**RAB11-binding protein RELCH (RELCH), Homo sapiens (entries 1 to 271 of 542)**

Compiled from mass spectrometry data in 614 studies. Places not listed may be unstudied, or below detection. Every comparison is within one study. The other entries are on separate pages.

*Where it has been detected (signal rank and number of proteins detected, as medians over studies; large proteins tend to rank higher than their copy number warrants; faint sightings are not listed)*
cardiac organoids [no. 340 of 6600 (1 study)]
iPSC-derived cortical neurons [no. 740 of 4600 (1 study)]
HEK293T cells (Homo sapiens with Severe acute respiratory syndrome coronavirus 2) [no. 790 of 5200 (1 study)]
organotypic epidermis [no. 990 of 6700 (1 study)]
prefrontal cortex [no. 1300 of 8500 (1 study)]
CA1 region of hippocampus [no. 1100 of 5300 (1 study)]
perirhinal cortex [no. 1000 of 4900 (1 study)]
iPSC-derived retinal pigment epithelium [no. 1300 of 7600 (1 study)]
hippocampal graft (Homo sapiens with Mus musculus) [no. 1400 of 7600 (1 study)]
entorhinal cortex [no. 1100 of 4800 (1 study)]
premotor cortex [no. 990 of 3700 (1 study)]
intestinal epithelial cell monolayers [no. 1200 of 5500 (1 study)]
cerebral cortex [no. 1300 of 5500 (5 studies, 1200 to 2400)]
kidney tubular epithelial cells [no. 1700 of 9200 (1 study)]
blood platelets [no. 1100 of 3700 (2 studies, 470 to 1700)]
GSC456 glioblastoma stem cells [no. 1500 of 7000 (1 study)]
GP2d cells [no. 1400 of 6200 (1 study)]
RC-K8 cells [no. 1700 of 7800 (1 study)]
JJN-3 cells [no. 1800 of 8400 (1 study)]
HFFF2 cells [no. 1600 of 6700 (1 study)]
platelets [no. 1200 of 3500 (4 studies, 310 to 2100)]
COR-L24 cells [no. 1800 of 8500 (1 study)]
NCI-H929 cells [no. 1800 of 8500 (1 study)]
bone marrow mesenchymal stromal cells [no. 1500 of 5800 (1 study)]
renal proximal tubular epithelial cells (Homo sapiens with BK polyomavirus) [no. 1700 of 7500 (1 study)]
SNU-C5 cells (Homo sapiens with Escherichia coli) [no. 1900 of 9100 (1 study)]
HFFF2 cells (Homo sapiens with Human betaherpesvirus 5) [no. 1700 of 6800 (1 study)]
foreskin fibroblasts [no. 1700 of 7200 (1 study)]
LS180 cells [no. 2100 of 11000 (1 study)]
ovarian clear cell carcinoma cells [no. 1600 of 6100 (1 study)]
urothelial cells (Homo sapiens with BK polyomavirus) [no. 1800 of 7500 (1 study)]
pancreatic duct-like organoids [no. 1300 of 4200 (1 study)]
UPMM2 cells [no. 1100 of 3000 (1 study)]
SCaBER cells [no. 1500 of 5400 (1 study)]
temporal lobe [no. 1300 of 3800 (1 study)]
HCCLM3 cells [no. 1600 of 5800 (1 study)]
renal proximal tubular epithelial cells [no. 1800 of 7500 (1 study)]
SNU-C5 cells [no. 1900 of 8000 (1 study)]
urothelial cells [no. 1800 of 7500 (1 study)]
interventricular septum [no. 1600 of 5400 (1 study)]
dermal microvascular endothelial cells [no. 1900 of 6700 (2 studies, 1600 to 2100)]
bronchial epithelial cells [no. 1700 of 5500 (1 study)]
bronchial epithelial cells (Homo sapiens with Severe acute respiratory syndrome-related coronavirus) [no. 1700 of 5400 (1 study)]
THP-1 macrophages (Homo sapiens with Vaccinia virus) [no. 1900 of 7200 (1 study)]
cortical neurons [no. 1100 of 2200 (1 study)]
bronchial epithelial cells (Homo sapiens with Severe acute respiratory syndrome coronavirus 2) [no. 1700 of 5400 (1 study)]
BJ-5ta cells [no. 1900 of 6400 (1 study)]
placenta barrier model [no. 1900 of 7000 (1 study)]
hippocampus [no. 1500 of 4200 (3 studies, 1300 to 1500)]
induced neurons [no. 1900 of 6700 (4 studies, 1200 to 2300)]
enteroids [no. 1900 of 6300 (1 study)]
1321N1 cells [no. 2400 of 11000 (1 study)]
UPMD2 cells [no. 1300 of 3200 (1 study)]
hTERT RPE-1 cells [no. 2100 of 7800 (2 studies, 1600 to 2600)]
hepatic progenitor cells [no. 1400 of 3400 (1 study)]
sperm [no. 1700 of 5000 (5 studies, 1100 to 2600)]
amygdala [no. 990 of 1700 (1 study)]
D283 Med cells [no. 2400 of 9600 (1 study)]
colon goblet cells [no. 2000 of 6800 (1 study)]
iPSC-derived neural cells [no. 2200 of 8300 (1 study)]
prostate cancer organoids [no. 2000 of 7100 (1 study)]
fibroblasts (Homo sapiens with Murine respirovirus) [no. 2100 of 7300 (1 study)]
white matter [no. 1800 of 5200 (2 studies, 1200 to 2300)]
synovial fibroblasts [no. 1900 of 6000 (1 study)]
cultured breast cell line [no. 2000 of 6900 (1 study)]
cerebellum [no. 1500 of 3500 (4 studies, 900 to 1800)]
ARPE-19 cells [no. 2300 of 8300 (1 study)]
osteosarcoma cells [no. 2100 of 7100 (1 study)]
THP-1 macrophages [no. 1900 of 5600 (3 studies, 1800 to 3800)]
OCI-Ly1 cells [no. 2200 of 7900 (1 study)]
1BR3-hTERT cells [no. 2200 of 7400 (1 study)]
occipital cortex [no. 1600 of 3800 (1 study)]
Merkel cell carcinoma xenograft tumor (Homo sapiens with Mus musculus) [no. 2600 of 11000 (1 study)]
temporal cortex [no. 1800 of 4800 (2 studies, 1500 to 2000)]
HFFF-TERT fibroblasts [no. 2100 of 6900 (2 studies, 2000 to 2300)]
bone marrow stromal stem cells [no. 1500 of 3700 (1 study)]
iPSC-derived astrocytes (Homo sapiens with JC polyomavirus) [no. 2200 of 7600 (1 study)]
brain [no. 1800 of 4900 (4 studies, 1600 to 2200)]
RCC4 cells [no. 2100 of 6300 (1 study)]
bone marrow mesenchymal stem cells [no. 2000 of 5500 (2 studies, 1900 to 2000)]
Hs 578T cells [no. 2000 of 5600 (2 studies, 600 to 3400)]
SK-MEL-28 cells [no. 2700 of 11000 (1 study)]
motor cortex [no. 1500 of 3000 (1 study)]
pancreatic neuroendocrine neoplasm [no. 2200 of 7000 (1 study)]
osteoblasts [no. 2200 of 7100 (1 study)]
NCI-H660 cells [no. 2600 of 9500 (1 study)]
LM2 cells [no. 2300 of 7400 (1 study)]
giant cell tumor of bone cells [no. 2300 of 7000 (1 study)]
SK-BR-3 cells [no. 2000 of 5700 (2 studies, 1900 to 2200)]
skeletal muscle myotubes [no. 1600 of 3300 (1 study)]
HFFF-TERT fibroblasts (Homo sapiens with Vaccinia virus) [no. 2300 of 6900 (2 studies, 2000 to 2500)]
MDA-MB-468 cells [no. 2200 of 6700 (3 studies, 2000 to 2800)]
hepatic stellate cells [no. 2200 of 6400 (1 study)]
skin organoid epidermis [no. 2300 of 7100 (1 study)]
skin fibroblasts [no. 1800 of 4300 (6 studies, 1500 to 3600)]
cortical organoids [no. 1900 of 4900 (3 studies, 1500 to 2200)]
colon organoids [no. 2000 of 5400 (2 studies, 1000 to 3100)]
kidney tubulointerstitium [no. 2300 of 6800 (1 study)]
olfactory bulb [no. 1500 of 2700 (1 study)]
QH cells [no. 1700 of 3500 (1 study)]
iPSC-derived dopaminergic neurons [no. 2600 of 8800 (1 study)]
UPMM3 cells [no. 1600 of 3200 (1 study)]
middle temporal gyrus [no. 1600 of 3200 (1 study)]
A431 cells [no. 2500 of 7900 (1 study)]
HaCaT cells [no. 2600 of 8400 (3 studies, 2400 to 4100)]
KM12L4a cells [no. 2200 of 5600 (1 study)]
Ewing sarcoma cells [no. 2500 of 7300 (1 study)]
GAMG cells [no. 2400 of 7000 (2 studies, 1900 to 2900)]
SKOV3-IP1 cells [no. 2300 of 6300 (1 study)]
TT cells [no. 2600 of 8100 (1 study)]
SK-MEL-239 cells [no. 2000 of 4700 (1 study)]
BxPC-3 cells [no. 1700 of 3400 (2 studies)]
soleus muscle [no. 2300 of 5800 (1 study)]
pericytes [no. 2400 of 6500 (1 study)]
bone marrow plasma cells [no. 2300 of 5900 (1 study)]
Ewing sarcoma xenograft tumors (Homo sapiens with Mus musculus) [no. 2200 of 5600 (1 study)]
esophageal epithelium [no. 1500 of 2500 (1 study)]
LX-2 cells [no. 2500 of 7300 (2 studies, 2000 to 3100)]
mesangial cells [no. 2500 of 6800 (1 study)]
liver sinusoidal endothelial cells [no. 2500 of 6800 (1 study)]
hESC-derived organoids [no. 2600 of 7200 (1 study)]
dentate gyrus [no. 2100 of 4900 (1 study)]
mesenchymal stem cells [no. 2400 of 6300 (3 studies, 2300 to 2800)]
parietal cortex [no. 1800 of 3700 (1 study)]
sensorimotor cortex [no. 1700 of 3200 (1 study)]
myotubes [no. 2100 of 4800 (1 study)]
pericytes (Homo sapiens with Severe acute respiratory syndrome coronavirus 2) [no. 2500 of 6500 (1 study)]
lentoid bodies [no. 2900 of 8700 (1 study)]
embryoid bodies [no. 2600 of 7200 (1 study)]
sputum [no. 1400 of 2000 (1 study)]
KGN cells [no. 2100 of 4600 (2 studies, 1400 to 2800)]
pericytes (Homo sapiens with Human immunodeficiency virus 1 with Severe acute respiratory syndrome coronavirus 2) [no. 2500 of 6500 (1 study)]
KM12SM cells [no. 2500 of 6700 (1 study)]
LS1034 cells [no. 2800 of 7900 (1 study)]
medulloblastoma tumor [no. 2800 of 8300 (1 study)]
esophagus [no. 2400 of 5800 (3 studies, 1400 to 3400)]
SCC13 cells [no. 2100 of 4400 (1 study)]
U937 cells [no. 2700 of 7300 (1 study)]
liver [no. 2500 of 6600 (4 studies, 540 to 4600)]
A-498 cells [no. 2700 of 7400 (1 study)]
fibroblasts (Homo sapiens with human cytomegalovirus) [no. 2600 of 6600 (1 study)]
MKL-1 cells (Homo sapiens with Merkel cell polyomavirus) [no. 2000 of 3900 (1 study)]
kidney [no. 2100 of 4500 (3 studies, 1400 to 2200)]
medulloblastoma [no. 2800 of 7700 (2 studies)]
epidermis of skin equivalent [no. 1900 of 3700 (1 study)]
143B cells [no. 2200 of 4500 (1 study)]
prostate cancer cells [no. 3200 of 9600 (1 study)]
iPSC-derived myoblasts [no. 2500 of 5700 (1 study)]
BJ fibroblasts [no. 1600 of 2500 (1 study)]
cancer cell lines [no. 2700 of 6900 (2 studies, 2600 to 2800)]
U-87 MG cells [no. 2800 of 7400 (3 studies, 1600 to 4800)]
Calu-3 cells (Homo sapiens with Severe acute respiratory syndrome coronavirus 2) [no. 2800 of 7400 (4 studies, 1800 to 4000)]
cultured cancer cells [no. 3000 of 8300 (1 study)]
synovial membrane [no. 2700 of 7000 (1 study)]
H4 cells [no. 2400 of 5100 (1 study)]
iPSC-derived neurons [no. 2700 of 6900 (5 studies, 2100 to 3900)]
kidney cortex [no. 2600 of 6200 (1 study)]
pluripotent stem cell-derived neurons [no. 2100 of 4100 (1 study)]
MIA PaCa-2 cells [no. 2600 of 6100 (7 studies, 2400 to 4700)]
OVCAR-8 cells [no. 2700 of 6300 (2 studies, 1500 to 3800)]
skin [no. 2300 of 4800 (3 studies, 1600 to 3200)]
NCI-H1975 cells [no. 3000 of 7900 (1 study)]
A549 cells (Homo sapiens with Simian adenovirus Y25 with Severe acute respiratory syndrome coronavirus 2) [no. 2700 of 6400 (1 study)]
glioma stem cells [no. 3100 of 8500 (2 studies, 2800 to 3400)]
lung microvascular endothelial cells [no. 2300 of 4600 (1 study)]
frontal cortex [no. 2100 of 3900 (4 studies, 710 to 2600)]
testis [no. 2600 of 5700 (1 study)]
iPSC-derived neuronal cells [no. 3000 of 7600 (1 study)]
HaCaT cells (Homo sapiens with Human alphaherpesvirus 1) [no. 2600 of 5800 (1 study)]
HPNE cells [no. 2400 of 4900 (1 study)]
transplanted colon organoids [no. 2300 of 4700 (1 study)]
pancreatic cancer cells [no. 2900 of 7000 (2 studies, 1700 to 4100)]
podocytes [no. 1700 of 2400 (1 study)]
trophoblast stem cells [no. 2300 of 4400 (1 study)]
TIG-3 cells [no. 2800 of 6700 (1 study)]
intestinal organoid monolayers (Homo sapiens with microbial community) [no. 2800 of 6300 (1 study)]
limbal epithelial stem cells [no. 2200 of 4100 (1 study)]
EBC-1 cells [no. 2900 of 7100 (1 study)]
cerebral organoids [no. 3000 of 7200 (4 studies, 2600 to 3300)]
HPAF-II cells [no. 2500 of 4900 (1 study)]
A549 cells (Homo sapiens with Influenza B virus) [no. 2600 of 5300 (1 study)]
KM12C cells [no. 2900 of 6800 (1 study)]
stratum corneum [no. 2100 of 3500 (1 study)]
pancreas [no. 2800 of 6300 (2 studies, 2300 to 3300)]
Caco-2 cells [no. 2900 of 6800 (3 studies, 2800 to 4300)]
cancer-associated fibroblasts [no. 2900 of 6700 (2 studies, 1900 to 3900)]
DLD-1 cells [no. 2900 of 6600 (5 studies, 2100 to 4200)]
low-grade serous ovarian cancer cells [no. 2100 of 3400 (1 study)]
BLM cells [no. 3100 of 7700 (1 study)]
MDA-MB-231-LM2 cells [no. 2700 of 5600 (1 study)]
T47D cells [no. 2700 of 5600 (3 studies, 1700 to 4400)]
aortic smooth muscle cells [no. 2600 of 5300 (1 study)]
patient-derived tumoroids [no. 2900 of 6600 (1 study)]
myoblasts (Homo sapiens with Zika virus) [no. 2000 of 3300 (1 study)]
HT-1080 cells [no. 3300 of 8500 (2 studies, 2800 to 3900)]
SUM159PT cells [no. 2800 of 6000 (4 studies, 2000 to 3500)]
substantia nigra [no. 2600 of 5000 (2 studies, 2500 to 2600)]
midbrain organoids [no. 2900 of 6300 (1 study)]
myoblasts [no. 2100 of 3400 (1 study)]
A673 cells [no. 2800 of 5900 (2 studies, 2600 to 3000)]
embryonic stem cells [no. 3300 of 8100 (4 studies, 2100 to 4000)]
pancreatic stellate cells [no. 2400 of 4200 (1 study)]
head and neck squamous cell carcinoma tumor [no. 3500 of 9200 (1 study)]
iPSC-derived macrophages [no. 3100 of 7200 (2 studies, 2700 to 3500)]
PC-3 cells [no. 3000 of 6900 (7 studies, 2300 to 6200)]
Ishikawa cells [no. 2700 of 5400 (2 studies, 2600 to 2700)]
VCaP cells [no. 2900 of 6300 (2 studies, 2700 to 3100)]
HepG2 cells [no. 3200 of 7400 (14 studies, middle half 2800 to 4500)]
WaGa cells (Homo sapiens with Merkel cell polyomavirus) [no. 2400 of 4200 (1 study)]
BT-474 cells [no. 2800 of 5800 (4 studies, 1500 to 4800)]
DAOY cells [no. 2800 of 5900 (2 studies, 2400 to 3300)]
H441 cells [no. 3300 of 7700 (2 studies, 3100 to 3500)]
NCI-H292 cells [no. 2900 of 6000 (1 study)]
22Rv1 cells [no. 2800 of 5600 (4 studies, 2200 to 3400)]
bladder cancer cell lines [no. 2600 of 4900 (1 study)]
HEK293 cells [no. 3100 of 7100 (31 studies, middle half 2600 to 3900)]
WM239A cells [no. 3100 of 7200 (1 study)]
peripheral blood mononuclear cells [no. 3000 of 6500 (2 studies, 2700 to 3200)]
92-1 cells [no. 2000 of 2900 (1 study)]
glioblastoma cells [no. 3500 of 8700 (2 studies, 2200 to 4700)]
valve interstitial cells [no. 3300 of 7600 (1 study)]
H9 embryonic stem cells [no. 2500 of 4600 (1 study)]
kidney tubules [no. 2600 of 5000 (1 study)]
HFF-1 cells (Homo sapiens with Monkeypox virus) [no. 2100 of 3000 (1 study)]
HT-29 cells [no. 3600 of 9100 (3 studies, 3200 to 4800)]
U251 cells [no. 2800 of 5400 (1 study)]
meibomian gland carcinoma cells [no. 2300 of 3800 (1 study)]
melanoma [no. 3300 of 7400 (2 studies, 2700 to 3800)]
HEK293T cells [no. 3200 of 7100 (20 studies, middle half 2400 to 3700)]
A375 cells [no. 3200 of 7100 (6 studies, 2400 to 4900)]
HUVEC-CS cells [no. 2900 of 5900 (1 study)]
HMC3 cells [no. 3400 of 8200 (1 study)]
bone marrow mesenchymal progenitor cells [no. 2200 of 3500 (1 study)]
T24 cells [no. 3400 of 7700 (2 studies, 1800 to 5000)]
dental pulp stem cells [no. 2500 of 4400 (1 study)]
RKO cells [no. 3300 of 7300 (3 studies, 2700 to 3300)]
induced pluripotent stem cells [no. 3400 of 7800 (13 studies, middle half 2400 to 3500)]
brain microvascular endothelial cells [no. 3000 of 5900 (2 studies, 2800 to 3100)]
differentiated neural progenitor cells [no. 3000 of 5900 (1 study)]
PANC-1 cells [no. 3400 of 7800 (3 studies, 3300 to 4300)]
bronchoalveolar lavage fluid [no. 2600 of 4600 (1 study)]
MFM223 and MDA-MB-231 cells [no. 3200 of 6900 (1 study)]
HEK293A cells [no. 2600 of 4400 (1 study)]
tumor pericytes [no. 2900 of 5600 (1 study)]
coronary artery smooth muscle cells [no. 2400 of 3800 (1 study)]
K029A cells [no. 3200 of 6600 (1 study)]
cholangiocytes [no. 3400 of 7500 (1 study)]
MDA-MB-231 cells [no. 3200 of 6400 (13 studies, middle half 2400 to 4100)]
LNCaP cells [no. 3200 of 6300 (5 studies, 1900 to 3900)]
Capan-2 cells [no. 2800 of 4900 (1 study)]
cultured adipocytes [no. 3100 of 6000 (1 study)]
KBM-7 cells [no. 3500 of 7500 (1 study)]
HFF-1 cells (Homo sapiens with Human betaherpesvirus 5) [no. 2900 of 5100 (1 study)]
colorectal tumor [no. 3600 of 8000 (2 studies, 3000 to 4200)]
CD8+ CAR-T cells [no. 3200 of 6400 (1 study)]
NCI-H1568 cells [no. 3400 of 7200 (1 study)]
heart left ventricle [no. 3300 of 6800 (2 studies, 3300 to 3400)]
dermal lymphatic endothelial cells [no. 2800 of 4600 (1 study)]
tumor [no. 3200 of 6200 (1 study)]
RPE1 cells [no. 2900 of 5100 (2 studies, 2800 to 3000)]
temporal artery [no. 2600 of 4200 (1 study)]
ovarian tumor [no. 3500 of 7300 (3 studies, 3100 to 4100)]
LS174T cells [no. 2800 of 4700 (2 studies, 1900 to 3700)]
dermal fibroblasts [no. 3100 of 5700 (6 studies, 2200 to 4300)]
colon [no. 2700 of 4400 (3 studies, 2500 to 3400)]
mammary epithelial and breast cancer cell lines [no. 2700 of 4300 (1 study)]
pheochromocytoma cells [no. 2500 of 3600 (1 study)]
HFF-1 cells [no. 2900 of 4700 (4 studies, 2000 to 4400)]
induced hepatocytes [no. 3200 of 5900 (1 study)]
A549 cells [no. 3500 of 6900 (19 studies, middle half 2700 to 4100)]
K562 cells [no. 3600 of 7500 (5 studies, 1700 to 5300)]